Title: PF3D7_0810700 (Uncharacterized protein) in Plasmodium falciparum

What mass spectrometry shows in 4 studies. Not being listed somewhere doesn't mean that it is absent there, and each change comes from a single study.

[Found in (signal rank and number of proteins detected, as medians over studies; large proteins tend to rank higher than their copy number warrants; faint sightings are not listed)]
gametocytes — rank 1800 of 4300 (1 study)
stage V gametocytes — rank 1500 of 2300 (1 study)
cultured cells — rank 2100 of 3800 (2 studies, 2000 to 2300)
asexual blood stage (Plasmodium falciparum with Homo sapiens) — rank 3000 of 5900 (1 study)